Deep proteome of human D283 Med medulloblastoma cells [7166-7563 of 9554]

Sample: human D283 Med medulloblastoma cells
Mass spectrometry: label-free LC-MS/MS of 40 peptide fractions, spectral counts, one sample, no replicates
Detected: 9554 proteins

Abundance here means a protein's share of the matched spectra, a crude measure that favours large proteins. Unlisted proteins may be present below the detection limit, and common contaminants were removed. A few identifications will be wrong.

MFSD4A: 23 ppm; FLCN: 23 ppm; NANP: 23 ppm; DENND10: 23 ppm; TESC: 23 ppm; NPAS1: 23 ppm; TAPBPL: 23 ppm; LOX: 23 ppm; IKZF5: 23 ppm; RHOF: 23 ppm; ADAM22: 23 ppm; MYOT: 23 ppm; MRM2: 23 ppm; UST: 23 ppm; SNUPN: 23 ppm; ZFAND5: 23 ppm; MDM4: 23 ppm; MT-ND4: 23 ppm; SQSTM1: 23 ppm; NOG: 23 ppm; CREM: 23 ppm; CRIP2: 23 ppm; CRABP2: 23 ppm; M6PR: 23 ppm; COL4A1: 23 ppm; METAP1D: 23 ppm; GATC: 23 ppm; CTDSP2: 23 ppm; PODXL: 23 ppm; NDE1: 23 ppm.
ZNF765: 23 ppm; CDS2: 23 ppm; PEA15: 23 ppm; MMGT1: 23 ppm; LSM1: 23 ppm; BNIP3: 23 ppm; ASDURF: 23 ppm; DLG3: 23 ppm; ZNF852: 23 ppm; TENT4A: 23 ppm; RUNX1T1: 23 ppm; EBF3: 23 ppm; MUC16: 23 ppm; TSR2: 23 ppm; HRAS: 23 ppm; ACTA1: 23 ppm; METTL5: 23 ppm; ZMAT5: 23 ppm; HIRIP3: 23 ppm; PSMG3: 23 ppm; LDHD: 23 ppm; TMEM183A: 23 ppm; GLCCI1: 23 ppm; PHKG2: 23 ppm; SEPHS2: 23 ppm; SETDB2: 23 ppm; PIGB: 23 ppm; CYB5D2: 23 ppm; TTC8: 23 ppm; INO80C: 23 ppm.
TMEM104: 23 ppm; ZNRF1: 23 ppm; MINDY1: 23 ppm; C6orf89: 23 ppm; MRM1: 23 ppm; LSM6: 23 ppm; IREB2: 23 ppm; IFNGR1: 23 ppm; CEP44: 23 ppm; BPGM: 23 ppm; EPN2: 23 ppm; KATNA1: 23 ppm; ZBTB7B: 23 ppm; LIPT2: 23 ppm; ERO1B: 23 ppm; KCNAB2: 23 ppm; FREM1: 23 ppm; G2E3: 23 ppm; MAP3K5: 23 ppm; SESN2: 23 ppm; GNAO1: 23 ppm; ACTN2: 23 ppm; TTPAL: 23 ppm; TNIP2: 23 ppm; TSPYL1: 23 ppm; DNAJB5: 23 ppm; SHQ1: 23 ppm; PGBD2: 23 ppm; KIAA0930: 23 ppm; SLC25A35: 23 ppm.
NFIL3: 23 ppm; ETNK2: 23 ppm; NFE2L1: 23 ppm; SCRN3: 23 ppm; LMO4: 23 ppm; IL6ST: 23 ppm; PABPC4L: 23 ppm; GLA: 23 ppm; STK11: 23 ppm; RAD51D: 23 ppm; ZDHHC2: 23 ppm; CTSV: 23 ppm; NECAP2: 23 ppm; GDE1: 23 ppm; TMOD2: 23 ppm; FEZ2: 23 ppm; DNAJB9: 23 ppm; CHMP2B: 23 ppm; PRKAR2B: 23 ppm; ZNF33A: 23 ppm; GPAT3: 23 ppm; ZBTB20: 23 ppm; KATNAL1: 21 ppm; ZFP1: 21 ppm; MYSM1: 21 ppm; GORAB: 21 ppm; MPV17L2: 21 ppm; BLOC1S3: 21 ppm; CSNK1G2: 21 ppm; STK24: 21 ppm.
GABARAPL2: 21 ppm; PRTFDC1: 21 ppm; STX7: 21 ppm; RPP14: 21 ppm; SLC1A3: 21 ppm; CD151: 21 ppm; ARFIP2: 21 ppm; OCA2: 21 ppm; TPBG: 21 ppm; TMED8: 21 ppm; SELENOM: 21 ppm; ARPIN: 21 ppm; TMEM126B: 21 ppm; SCRN2: 21 ppm; RMND5B: 21 ppm; TLCD4: 21 ppm; TP53RK: 21 ppm; CPPED1: 21 ppm; C2orf49: 21 ppm; DPH5: 21 ppm; SLC28A3: 21 ppm; BRMS1: 21 ppm; PNMA2: 21 ppm; CARD8: 21 ppm; FLVCR1: 21 ppm; GPX8: 21 ppm; TLCD3A: 21 ppm; SLC25A29: 21 ppm; OSR2: 21 ppm; CCDC28A: 21 ppm.
OSTF1: 21 ppm; TBC1D2: 21 ppm; MAB21L1: 21 ppm; RXRG: 21 ppm; CCNL2: 21 ppm; PDE4DIP: 21 ppm; MAP3K11: 21 ppm; GNA12: 21 ppm; PRKX: 21 ppm; PTPRE: 21 ppm; JADE2: 21 ppm; KIF5C: 21 ppm; IFT52: 21 ppm; SEC61A2: 21 ppm; SNRPB2: 21 ppm; MRPL33: 21 ppm; NXPH4: 21 ppm; F13A1: 21 ppm; HMGA2: 21 ppm; GABPB1: 21 ppm; QSOX1: 21 ppm; USP2: 21 ppm; DERPC: 21 ppm; SLC6A6: 21 ppm; SMURF1: 21 ppm; PIMREG: 21 ppm; EIF2AK1: 21 ppm; CIB1: 21 ppm; APBA2: 21 ppm; MAP7D2: 21 ppm.
OXNAD1: 21 ppm; TRIM11: 21 ppm; ENTR1: 21 ppm; MAPKAPK5: 21 ppm; LPCAT4: 21 ppm; CCNI: 21 ppm; FANCC: 21 ppm; KLF3: 21 ppm; MFAP3: 21 ppm; PDAP1: 21 ppm; EIF4H: 21 ppm; MCOLN2: 21 ppm; ALKBH1: 21 ppm; PROS1: 21 ppm; ST18: 21 ppm; ZBTB22: 21 ppm; STK38L: 21 ppm; CHM: 21 ppm; CC2D2A: 21 ppm; FANCE: 21 ppm; ZNF408: 21 ppm; ARID3A: 21 ppm; OLFM3: 21 ppm; RNF111: 21 ppm; CCDC92: 21 ppm; TSPOAP1: 21 ppm; ZNF235: 21 ppm; EPHB6: 21 ppm; FOLH1: 21 ppm; SKIDA1: 21 ppm.
ORMDL3: 21 ppm; DZIP1: 21 ppm; BRK1: 21 ppm; NUDCD2: 21 ppm; TSEN15: 21 ppm; CCDC124: 21 ppm; PRKRIP1: 21 ppm; SS18L2: 21 ppm; SCOC: 21 ppm; PIN4: 21 ppm; WSB1: 21 ppm; CACNA2D2: 21 ppm; ZSCAN32: 21 ppm; GAN: 21 ppm; E2F7: 21 ppm; NPEPL1: 21 ppm; L3MBTL4: 21 ppm; VAV3: 21 ppm; RUSC1: 21 ppm; ZBTB3: 21 ppm; RPAP2: 21 ppm; TMEM59: 21 ppm; LGR4: 21 ppm; ATG101: 21 ppm; PCMTD1: 21 ppm; SLC41A3: 21 ppm; ST8SIA2: 21 ppm; CREB3L4: 21 ppm; SIDT2: 21 ppm; TAB3: 21 ppm.
MSANTD2: 21 ppm; GGPS1: 21 ppm; MRNIP: 21 ppm; CENPP: 21 ppm; ASPHD2: 21 ppm; NADSYN1: 21 ppm; LMBRD2: 21 ppm; C6orf141: 21 ppm; GAB1: 21 ppm; ZNF200: 21 ppm; COPS7A: 21 ppm; SLC26A6: 21 ppm; RTN4R: 21 ppm; HSD3B7: 21 ppm; DNAJC18: 21 ppm; RNF114: 21 ppm; CTSZ: 21 ppm; FKBP11: 21 ppm; CCDC61: 21 ppm; R3HCC1: 21 ppm; NECTIN3: 21 ppm; COPS7B: 21 ppm; VKORC1: 21 ppm; FAM118B: 21 ppm; DDRGK1: 21 ppm; NTAQ1: 21 ppm; MOB3A: 21 ppm; ATXN7L1: 21 ppm; RNF14: 21 ppm; KCMF1: 21 ppm.
RLIM: 21 ppm; CCDC177: 21 ppm; ZNF304: 21 ppm; SIAE: 21 ppm; SLC25A16: 21 ppm; PTGS2: 21 ppm; YEATS4: 21 ppm; KPNA5: 21 ppm; MITF: 21 ppm; MCRIP1: 21 ppm; BUD23: 21 ppm; NDUFB4: 21 ppm; CSPG5: 21 ppm; STK16: 21 ppm; CDC37: 21 ppm; ZNF551: 21 ppm; MPLKIP: 21 ppm; TMEM230: 21 ppm; TPM3: 21 ppm; NME6: 21 ppm; GMPR: 21 ppm; ZNF623: 21 ppm; ZNF500: 21 ppm; CCS: 21 ppm; EBAG9: 21 ppm; GMEB1: 21 ppm; ANTXR1: 21 ppm; ZNF501: 21 ppm; CACNG5: 21 ppm; EHBP1L1: 21 ppm.
TWSG1: 19 ppm; DTWD1: 19 ppm; ZCRB1: 19 ppm; TNFAIP8L1: 19 ppm; ZNF419: 19 ppm; TIMM29: 19 ppm; ZNF2: 19 ppm; SRXN1: 19 ppm; ILRUN: 19 ppm; MYNN: 19 ppm; ZNF275: 19 ppm; DNAAF2: 19 ppm; MKS1: 19 ppm; GNG10: 19 ppm; TSPAN5: 19 ppm; DYNLT1: 19 ppm; COMMD10: 19 ppm; PCLO: 19 ppm; EMC10: 19 ppm; CDC42SE2: 19 ppm; SLC39A14: 19 ppm; RPL22L1: 19 ppm; C1orf122: 19 ppm; TMEM163: 19 ppm; CD47: 19 ppm; RAB24: 19 ppm; SFT2D3: 19 ppm; ASF1A: 19 ppm; SAR1B: 19 ppm; VPS72: 19 ppm.
GTF3A: 19 ppm; ZNF511: 19 ppm; GPALPP1: 19 ppm; RPS19BP1: 19 ppm; OSTM1: 19 ppm; TAF8: 19 ppm; ZNF620: 19 ppm; PAQR3: 19 ppm; TTC19: 19 ppm; STX3: 19 ppm; SLC47A1: 19 ppm; SLC1A1: 19 ppm; CLTA: 19 ppm; EIF4E: 19 ppm; COL3A1: 19 ppm; TADA3: 19 ppm; ZNRD2: 19 ppm; MED7: 19 ppm; PMM2: 19 ppm; EIF1AY: 19 ppm; CTHRC1: 19 ppm; GINS4: 19 ppm; RBMS2: 19 ppm; ZNF254: 19 ppm; DCTD: 19 ppm; CD46: 19 ppm; HEXIM1: 19 ppm; SCO1: 19 ppm; DEGS1: 19 ppm; UQCRQ: 19 ppm.
FER1L5: 19 ppm; ZNF211: 19 ppm; RALA: 19 ppm; PLPP3: 19 ppm; DCTN5: 19 ppm; NUDCD3: 19 ppm; BOD1: 19 ppm; ZFYVE19: 19 ppm; ERGIC3: 19 ppm; VTI1B: 19 ppm; CLN8: 19 ppm; COQ3: 19 ppm; TMEM248: 19 ppm; RBM38: 19 ppm; SLC43A2: 19 ppm; MINK1: 19 ppm; CACUL1: 19 ppm; FSBP: 19 ppm; ME1: 19 ppm; RYK: 19 ppm; ELF1: 19 ppm; CCNC: 19 ppm; ETS1: 19 ppm; RARA: 19 ppm; ZSCAN22: 19 ppm; PRSS56: 19 ppm; PEX10: 19 ppm; GNB5: 19 ppm; AGRN: 19 ppm; RCCD1: 19 ppm.
SALL2: 19 ppm; RRM2B: 19 ppm; GLB1L: 19 ppm; MAPK11: 19 ppm; ZNF875: 19 ppm; CBR3: 19 ppm; STK39: 19 ppm; CPEB4: 19 ppm.